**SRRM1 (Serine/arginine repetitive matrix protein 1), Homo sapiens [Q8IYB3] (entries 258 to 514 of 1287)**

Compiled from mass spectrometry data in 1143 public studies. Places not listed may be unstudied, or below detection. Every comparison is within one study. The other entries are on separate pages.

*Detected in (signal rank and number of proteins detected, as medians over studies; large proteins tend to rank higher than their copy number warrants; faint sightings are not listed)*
• TT cells; rank 1800 of 8100 (1 study)
• Calu-3 cells; rank 1800 of 7400 (2 studies, 1400 to 2100)
• NCI-H660 cells; rank 2000 of 9500 (1 study)
• MOLM-13 cells; rank 1600 of 5800 (3 studies, 1400 to 1900)
• SW480 cells; rank 1700 of 6700 (8 studies, middle half 1300 to 2300)
• A431/CCKBR cells; rank 1200 of 3500 (1 study)
• OV81.2 cells; rank 1700 of 7200 (1 study)
• monocytes; rank 1200 of 3400 (2 studies)
• ChiPS4 cells; rank 1300 of 3900 (1 study)
• HBEC3-KT cells; rank 1400 of 4600 (1 study)
• ARPE-19 cells; rank 1700 of 6600 (2 studies, 1200 to 2100)
• Huh7 cells; rank 1700 of 7200 (11 studies, middle half 1500 to 2000)
• A549 cells (Homo sapiens with Influenza A virus); rank 1700 of 7100 (4 studies, 1400 to 3500)
• A375 cells; rank 1600 of 6000 (13 studies, middle half 1300 to 2000)
• dental pulp stem cells; rank 1400 of 4400 (1 study)
• organotypic epidermis; rank 1700 of 6700 (1 study)
• CHME3 cells; rank 1300 of 3800 (1 study)
• umbilical cord blood; rank 980 of 2200 (1 study)
• iPSC-derived astrocytes; rank 1700 of 6800 (4 studies, 1300 to 3300)
• RPMI-8226 cells; rank 1600 of 6200 (2 studies, 1600 to 1700)
• acute myeloid leukemia cells; rank 1400 of 4300 (1 study)
• fibroblasts (Homo sapiens with Human betaherpesvirus 5); rank 1700 of 6900 (1 study)
• BT12 cells; rank 1000 of 2400 (1 study)
• liver sinusoidal endothelial cells; rank 1700 of 6800 (1 study)
• AMO-1 cells; rank 1300 of 3900 (2 studies, 910 to 1700)
• double-positive cells; rank 1600 of 5800 (1 study)
• testis; rank 1300 of 3900 (2 studies, 1000 to 1600)
• Huh1 cells; rank 1600 of 5900 (2 studies, 430 to 2800)
• internal thoracic artery endothelial cells; rank 1200 of 3000 (1 study)
• HPB-ALL cells; rank 1200 of 3200 (1 study)
• NBL-S cells; rank 1300 of 3900 (1 study)
• Ishikawa cells; rank 1600 of 5400 (2 studies, 1300 to 1800)
• WM-266-4 cells; rank 1100 of 2500 (1 study)
• KARPAS-45 cells; rank 1200 of 3400 (1 study)
• T24 cells; rank 1900 of 7700 (2 studies, 1400 to 2400)
• pancreatic neuroendocrine neoplasm; rank 1800 of 7000 (1 study)
• OCI-Ly1 cells; rank 1900 of 7900 (1 study)
• CD8+ CAR-T cells; rank 1700 of 6400 (1 study)
• coronary artery endothelial cells; rank 1500 of 4700 (3 studies, 1300 to 2200)
• PEER cells; rank 1300 of 3400 (1 study)
• MCF7 and T47D cells; rank 1900 of 7400 (1 study)
• prostate cancer cells; rank 2000 of 8400 (2 studies)
• MUTZ-3 cells; rank 1400 of 4200 (1 study)
• Calu-3 cells (Homo sapiens with Severe acute respiratory syndrome coronavirus 2); rank 1900 of 7400 (4 studies, 1100 to 3000)
• P12-ICHIKAWA cells; rank 1300 of 3300 (1 study)
• NCM460 cells; rank 810 of 1300 (1 study)
• enteroids; rank 1800 of 6300 (1 study)
• SW48 cells; rank 1300 of 3400 (1 study)
• LM2 cells; rank 1900 of 7400 (1 study)
• SK-N-SH cells (Homo sapiens with West Nile virus); rank 1300 of 3200 (1 study)
• IMR-32 cells; rank 1300 of 3200 (1 study)
• Ewing sarcoma xenograft tumors (Homo sapiens with Mus musculus); rank 1700 of 5600 (1 study)
• BT-549 cells; rank 1700 of 5900 (4 studies, 850 to 2800)
• BEAS-2B cells; rank 1600 of 5100 (2 studies)
• peripheral blood mononuclear cells; rank 1800 of 6100 (4 studies, 1300 to 2700)
• Caco-2 cells (Homo sapiens with Severe acute respiratory syndrome coronavirus 2); rank 1600 of 5100 (4 studies, 1500 to 2900)
• Caki-1 cells; rank 1300 of 3400 (1 study)
• ALL-SIL cells; rank 1300 of 3300 (1 study)
• H1975 cells; rank 1200 of 3000 (1 study)
• CD8+ T cell clones; rank 1200 of 2800 (1 study)
• 3D bone model; rank 1300 of 3300 (1 study)
• HFF-1 cells; rank 1700 of 5400 (3 studies, 1600 to 2000)
• cholangiocytes; rank 2000 of 7500 (1 study)
• CuFi-5 cells; rank 1400 of 3700 (1 study)
• Ewing sarcoma cells; rank 2000 of 7300 (1 study)
• pelvis bone marrow; rank 1700 of 5500 (1 study)
• podocytes; rank 1200 of 2900 (1 study)
• umbilical vein endothelial cells; rank 1700 of 5600 (4 studies, 1500 to 2600)
• SK-BR-3 cells; rank 1700 of 5600 (3 studies, 870 to 1800)
• medulloblastoma; rank 2100 of 7700 (2 studies, 1700 to 2500)
• SK-N-SH cells; rank 1400 of 3300 (1 study)
• A549 cells; rank 1900 of 6300 (25 studies, middle half 1400 to 2500)
• SW1463 cells; rank 2200 of 8600 (1 study)
• MEL202 R625G-DEG cells; rank 2100 of 7900 (1 study)
• bladder cancer cell lines; rank 1600 of 4900 (1 study)
• iPSC-derived endothelial cells; rank 1900 of 6700 (1 study)
• embryo; rank 820 of 1200 (1 study)
• H460 cells; rank 1600 of 4800 (2 studies, 1200 to 2100)
• LNCaP-abl cells; rank 1000 of 1900 (1 study)
• C3A cells; rank 1400 of 3400 (1 study)
• HepG2 cells; rank 1800 of 6000 (20 studies, middle half 1400 to 2300)
• keratinocytes; rank 1500 of 4000 (5 studies, 900 to 2300)
• endothelial cells; rank 1600 of 4300 (1 study)
• QH cells; rank 1400 of 3500 (1 study)
• CCRF-CEM cells; rank 1400 of 3600 (1 study)
• MD55A3 cells; rank 2100 of 7700 (1 study)
• SK-N-SH cells (Homo sapiens with Japanese encephalitis virus); rank 1400 of 3200 (1 study)
• SUM159PT cells; rank 1800 of 5600 (6 studies, 390 to 2700)
• OECM-1 cells; rank 2000 of 6700 (1 study)
• pericytes; rank 1900 of 6500 (1 study)
• MCF-7 cells; rank 1700 of 5000 (27 studies, middle half 1100 to 2000)
• B-ALL cells; rank 1000 of 1800 (1 study)
• HSB-2 cells; rank 1400 of 3300 (1 study)
• BT-20 cells; rank 1900 of 6000 (2 studies, 1500 to 2300)
• HUVEC; rank 1900 of 6300 (6 studies, 940 to 3600)
• NCI-H1568 cells; rank 2000 of 7200 (1 study)
• chronic lymphocytic leukemia cells; rank 1500 of 3800 (3 studies, 1300 to 1900)
• HL-60 cells; rank 1800 of 5400 (5 studies, 770 to 2700)
• colon organoids; rank 1400 of 3300 (3 studies, 1400 to 1600)
• kidney tubular epithelial cells; rank 2300 of 9200 (1 study)
• BT-474 cells; rank 1900 of 5800 (4 studies, 1300 to 2000)
• ACHN cells; rank 1400 of 3400 (1 study)
• NB1 cells; rank 2200 of 8300 (2 studies, 1300 to 3200)
• A549 cells (Homo sapiens with Severe acute respiratory syndrome coronavirus 2); rank 1700 of 4500 (3 studies, 1300 to 2300)
• RERF-LC-KJ cells; rank 1400 of 3300 (1 study)
• SF188 cells; rank 1300 of 2800 (1 study)
• iPSC-derived cardiomyocytes; rank 1700 of 4600 (6 studies, 710 to 3400)
• cancer-associated fibroblasts; rank 2000 of 6700 (2 studies, 1400 to 2700)
• neural stem cell spheroids; rank 1300 of 2600 (1 study)
• RCC4 cells; rank 2000 of 6300 (1 study)
• C1R cells; rank 1200 of 2200 (1 study)
• MOLT-16 cells; rank 1500 of 3400 (1 study)
• ventricular zone; rank 1300 of 2600 (1 study)
• fibroblasts (Homo sapiens with Murine respirovirus); rank 2200 of 7300 (1 study)
• Caco-2 cells; rank 1800 of 4900 (6 studies, 1100 to 3500)
• MEG-01 cells; rank 2200 of 7300 (2 studies, 1500 to 2800)
• NCI-H292 cells; rank 2000 of 6000 (1 study)
• colorectal tumor; rank 2000 of 6100 (3 studies, 1900 to 2200)
• MO3.13 cells; rank 1100 of 1700 (3 studies, 300 to 1200)
• iPSC-derived myoblasts; rank 1900 of 5700 (1 study)
• LS1034 cells; rank 2300 of 7900 (1 study)
• K029A cells; rank 2000 of 6300 (1 study)
• U251 cells; rank 1900 of 5400 (3 studies, 1800 to 2000)
• BPH1 cells; rank 1000 of 1600 (1 study)
• induced regulatory T cells; rank 1500 of 3500 (1 study)
• synovial fibroblasts; rank 1600 of 4100 (2 studies, 480 to 2800)
• embryoid bodies; rank 2200 of 7200 (1 study)
• MDA-MB-231 cells; rank 1700 of 4300 (34 studies, middle half 1200 to 2000)
• NCI-H838 cells; rank 1400 of 3100 (1 study)
• head and neck squamous cell carcinoma tumor; rank 2500 of 9200 (1 study)
• astrocytes (Homo sapiens with Human immunodeficiency virus 1 with Severe acute respiratory syndrome coronavirus 2); rank 1900 of 5600 (1 study)
• HPAC cells; rank 1300 of 2400 (3 studies, 1100 to 1300)
• dermal lymphatic endothelial cells; rank 1800 of 4600 (1 study)
• PC-3 cells; rank 2000 of 6000 (8 studies, middle half 1700 to 2500)
• activated CD4+ T cells; rank 1500 of 3400 (1 study)
• transplanted colon organoids; rank 1800 of 4700 (1 study)
• pluripotent stem cell-derived neurons; rank 1700 of 4100 (1 study)
• Huh7 cells (Homo sapiens with MERS coronavirus); rank 2200 of 6900 (1 study)
• oral squamous cell carcinoma; rank 1800 of 4600 (1 study)
• astrocytes (Homo sapiens with Severe acute respiratory syndrome coronavirus 2); rank 2000 of 5600 (1 study)
• DU145 cells; rank 2100 of 6200 (2 studies, 2000 to 2100)
• HaCaT cells (Homo sapiens with Human alphaherpesvirus 1); rank 2000 of 5800 (1 study)
• naive pluripotent stem cells; rank 1700 of 4300 (1 study)
• ECRF24 cells; rank 1500 of 3300 (1 study)
• HFF-1 cells (Homo sapiens with Human betaherpesvirus 5); rank 1900 of 5100 (1 study)
• bone marrow plasma cells; rank 1800 of 4900 (2 studies, 1700 to 2000)
• ovarian carcinoma; rank 1700 of 4400 (1 study)
• HPAF-II cells; rank 1600 of 3800 (2 studies, 1500 to 1700)
• MDA-MB-231-LM2 cells; rank 2000 of 5600 (1 study)
• cortical organoids; rank 1800 of 4900 (4 studies, 990 to 2300)
• A549 cells (Homo sapiens with Influenza B virus); rank 1900 of 5300 (1 study)
• 143B cells; rank 1800 of 4500 (1 study)
• mammary epithelial and breast cancer cell lines; rank 1700 of 4300 (1 study)
• Panc 10.05 cells; rank 2000 of 5500 (1 study)
• blastocyst; rank 2000 of 5800 (1 study)
• MKN cells; rank 1300 of 2200 (1 study)
• MDA-MB-415 cells; rank 1700 of 4000 (1 study)
• iPSC-derived podocytes; rank 1600 of 3400 (1 study)
• KMS-34 cells; rank 1800 of 4700 (1 study)
• 22Rv1 cells; rank 1900 of 5100 (8 studies, middle half 1400 to 2400)
• HUVEC-CS cells; rank 2100 of 5900 (1 study)
• trophoblast stem cells; rank 1900 of 5200 (2 studies, 1900 to 2000)
• AsPC-1 cells; rank 1700 of 4000 (3 studies, 1600 to 1800)
• LUHMES cells; rank 1900 of 4700 (2 studies, 1500 to 2200)
• coronary artery smooth muscle cells; rank 1600 of 3600 (2 studies, 990 to 2300)
• mobilized peripheral blood CD34+ cells; rank 2500 of 8300 (1 study)
• HPNE cells; rank 1900 of 4900 (1 study)
• H9 embryonic stem cells; rank 1800 of 4600 (1 study)
• RPTEC/TERT1 cells; rank 1600 of 3300 (2 studies, 1400 to 1800)
• OE33 cells; rank 1800 of 4600 (2 studies, 1000 to 2700)
• medulloblastoma tumor; rank 2500 of 8300 (1 study)
• ABC-1 cells; rank 1600 of 3300 (1 study)
• Capan-2 cells; rank 1300 of 2400 (3 studies, 1200 to 1900)
• HK-2 cells; rank 1900 of 4600 (2 studies, 1700 to 2000)
• lung; rank 2000 of 5300 (6 studies, 1400 to 2800)
• PC-3 and PC-3M cells; rank 1400 of 2600 (1 study)
• MelJuSo cells; rank 2000 of 5000 (2 studies, 1600 to 2300)
• stem cell-derived cerebral organoids; rank 2100 of 5600 (1 study)
• SUIT-2 cells; rank 1300 of 2300 (2 studies, 1300 to 1400)
• SW480 and SW620 cells; rank 1700 of 3700 (1 study)
• NCI-H1650 cells; rank 1600 of 3300 (1 study)
• pancreatic cancer cells; rank 2200 of 6300 (3 studies, 420 to 2400)
• AGS cells; rank 2000 of 5300 (3 studies, 2000 to 2100)
• Burkitt lymphoma tumor; rank 1900 of 4900 (1 study)
• HCA2 fibroblasts; rank 1200 of 2000 (1 study)
• H1299 cells; rank 2400 of 7300 (3 studies, 2200 to 4600)
• CD3+ T cells; rank 1600 of 3100 (1 study)
• brain microvascular endothelial cells; rank 1900 of 4900 (5 studies, 1400 to 2900)
• endometrium; rank 1800 of 4000 (1 study)
• leukemic stem/progenitor cells; rank 2500 of 7800 (1 study)
• intestinal epithelial cell monolayers; rank 2100 of 5500 (1 study)
• SUP-T1 cells; rank 1500 of 2700 (2 studies, 1400 to 1500)
• induced neurons; rank 2300 of 6700 (4 studies, 1400 to 2600)
• PEO1 cells; rank 2200 of 6300 (1 study)
• foreskin fibroblasts; rank 1500 of 3000 (3 studies, 1400 to 4100)
• MDA-MB-436 cells; rank 1100 of 1600 (1 study)
• LNCaP cells; rank 2200 of 6000 (7 studies, 1500 to 2600)
• LN-18 cells; rank 1300 of 2300 (1 study)
• stratum corneum; rank 1700 of 3500 (1 study)
• T47D cells; rank 1800 of 4300 (8 studies, middle half 1500 to 2000)
• IGROV1 cells; rank 2000 of 5200 (1 study)
• RPE1 cells; rank 1900 of 4600 (3 studies, 1200 to 2300)
• placenta barrier model; rank 2400 of 7000 (1 study)
• CD4+ CAR-T cells; rank 2000 of 5100 (1 study)
• WPMY-1 cells; rank 1600 of 3100 (1 study)
• SiHa cells (Homo sapiens with Human papillomavirus type 16); rank 1800 of 3900 (1 study)
• cerebellum; rank 1800 of 3800 (3 studies, 1700 to 2000)
• monocyte-derived macrophages; rank 2000 of 5000 (6 studies, 1700 to 3100)
• CFPAC-1 cells; rank 1400 of 2200 (2 studies, 1300 to 1400)
• Caki-2 cells; rank 1700 of 3300 (1 study)
• cultured breast cell line; rank 2400 of 6900 (1 study)
• H441 cells; rank 2500 of 7600 (3 studies, 1400 to 2700)
• LN-229 cells; rank 1600 of 2900 (1 study)
• mature monocyte-derived dendritic cells (Homo sapiens with human herpesvirus 1); rank 1800 of 3800 (1 study)
• iPSC-derived neurons; rank 2400 of 6800 (6 studies, 910 to 3700)
• regulatory T cells; rank 1600 of 3100 (1 study)
• 786-O cells; rank 1400 of 2200 (1 study)
• HGEK-16 gingival keratinocytes (Homo sapiens with Aggregatibacter aphrophilus with Aggregatibacter actinomycetemcomitans); rank 1700 of 3300 (1 study)
• astrocytes; rank 2200 of 5600 (1 study)
• SK-N-BE(2) cells; rank 2400 of 6600 (2 studies, 1500 to 3300)
• HepAD38 cells; rank 2000 of 4400 (1 study)
• OMM2.5 cells; rank 1700 of 3400 (1 study)
• SW1710 cells; rank 1500 of 2500 (1 study)
• JHOC-5 cells; rank 2500 of 6900 (2 studies)
• OKF6/TERT1 cells; rank 1900 of 4100 (1 study)
• PNT1A cells; rank 2200 of 5300 (1 study)
• colon; rank 2000 of 4400 (3 studies, 1800 to 2900)
• kidney; rank 1800 of 3400 (2 studies, 1600 to 1900)
• dermal microvascular endothelial cells; rank 2500 of 6700 (2 studies, 1500 to 3400)
• SCaBER cells; rank 2200 of 5400 (1 study)
• N/TERT keratinocytes; rank 2100 of 4700 (1 study)
• skin-derived mast cells; rank 1900 of 4100 (1 study)
• Patu-T cells; rank 1600 of 2800 (1 study)
• HPDE cells; rank 1500 of 2500 (1 study)
• esophagus; rank 2300 of 5800 (3 studies, 1500 to 3200)
• bone marrow leukemic blasts; rank 1400 of 2200 (1 study)
• GAMG cells; rank 2500 of 7000 (2 studies, 2300 to 2700)
• SGBS preadipocytes; rank 1500 of 2600 (1 study)
• HCC1937 cells; rank 1900 of 4100 (1 study)
• teratoma; rank 1800 of 3400 (1 study)
• KGN cells; rank 1900 of 4100 (3 studies, 1700 to 2200)
• conventional CD4+ T cells; rank 1700 of 3000 (1 study)
• dermal fibroblasts; rank 2300 of 5700 (8 studies, middle half 1800 to 2900)
• pelvis; rank 2200 of 5400 (1 study)
• prostate; rank 1500 of 2500 (3 studies, 1300 to 2200)
• PL45 cells; rank 1500 of 2500 (1 study)
• adipose-derived stem cells; rank 1700 of 3100 (1 study)
• HGEK-16 gingival keratinocytes; rank 1700 of 3100 (1 study)
• valve interstitial cells; rank 2700 of 7600 (1 study)
• H1944 cells; rank 1600 of 2700 (1 study)
• pleura; rank 2300 of 5500 (1 study)
• fibroblasts; rank 2400 of 5700 (6 studies, 960 to 3100)
• ileum; rank 1900 of 3500 (1 study)
• UPMD2 cells; rank 1800 of 3200 (1 study)
• intestinal organoid monolayers (Homo sapiens with microbial community); rank 2500 of 6300 (1 study)
• lung tumor; rank 2100 of 4700 (3 studies, 2000 to 3200)
• BE(2)-C cells; rank 2300 of 5400 (2 studies, 1600 to 3000)